**MNN9 Mannan polymerase complex subunit MNN9, Candida albicans [P53697]**

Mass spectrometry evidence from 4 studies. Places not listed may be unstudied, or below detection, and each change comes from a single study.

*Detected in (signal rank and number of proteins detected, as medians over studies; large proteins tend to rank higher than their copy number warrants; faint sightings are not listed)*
cultured cells — no. 1700 of 3600 (3 studies, 890 to 2300)
bone marrow-derived macrophages (Mus musculus with Candida albicans) — no. 4600 of 9300 (1 study)

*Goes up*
Spider medium vs YNB minimal medium — Candida albicans SC5314 cells — 2.1-fold (n=4)